# Rattus norvegicus Fanconi anemia group D2 protein homolog (Fancd2)

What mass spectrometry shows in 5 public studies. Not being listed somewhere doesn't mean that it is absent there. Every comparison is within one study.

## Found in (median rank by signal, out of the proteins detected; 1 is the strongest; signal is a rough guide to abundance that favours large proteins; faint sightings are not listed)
- heart primordium [rank 2300 of 7200 (1 study)]
- INS-1 832/13 cells [rank 1800 of 3200 (1 study)]
- astrocytes [rank 2100 of 3700 (1 study)]
- primitive heart tube [rank 4000 of 7100 (1 study)]
- INS-1E cells [rank 4900 of 10000 (1 study)]

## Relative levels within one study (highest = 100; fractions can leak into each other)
- fractions of INS-1E cells: cytoplasm 100, nucleus 73, whole 63, membranes 37

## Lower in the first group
- membrane-enriched fraction of rat L6 myoblast cell line differentiated into myotubes; 1 day of differentiation vs undifferentiated myoblasts: 1.4-fold (n=3)
- membrane-enriched fraction of rat L6 myoblast cell line differentiated into myotubes; 3 days of differentiation vs undifferentiated myoblasts: 1.6-fold (n=3)
- membrane-enriched fraction of rat L6 myoblast cell line differentiated into myotubes; 7-day myotubes vs undifferentiated myoblasts: 1.6-fold (n=3)

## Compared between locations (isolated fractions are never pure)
- Rattus norvegicus INS-1E cells; membrane fraction vs total lysate: 2-fold lower (n=3)